GAA, Lysosomal alpha-glucosidase, Macaca mulatta

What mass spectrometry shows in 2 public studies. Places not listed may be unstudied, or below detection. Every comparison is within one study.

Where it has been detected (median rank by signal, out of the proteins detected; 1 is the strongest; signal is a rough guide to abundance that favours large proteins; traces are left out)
* thyroid gland [rank 800 of 5000 (1 study)]
* adrenal gland [rank 1100 of 7100 (1 study)]
* liver [rank 1200 of 4900 (1 study)]
* cerebrospinal fluid [rank 510 of 750 (1 study)]
* pituitary gland [rank 1600 of 7200 (1 study)]
* pancreas [rank 2200 of 5300 (1 study)]
* fallopian tube [rank 2400 of 6400 (1 study)]
* facial skin [rank 1900 of 3400 (1 study)]
* hypothalamus [rank 2600 of 6100 (1 study)]
* ileocecum [rank 2600 of 5300 (1 study)]
* stomach [rank 2900 of 6600 (1 study)]
* uterus [rank 2500 of 4800 (1 study)]
* spleen [rank 2900 of 6400 (1 study)]
* hippocampus [rank 2800 of 5800 (1 study)]
* heart [rank 2200 of 3300 (1 study)]
* carotid artery [rank 3000 of 4500 (1 study)]
* aortic arch [rank 3200 of 4800 (1 study)]
* duodenum [rank 3500 of 5900 (1 study)]
* supramarginal gyrus [rank 3600 of 6200 (1 study)]
* frontal pole [rank 3800 of 6000 (1 study)]
* superior temporal gyrus [rank 4000 of 6000 (1 study)]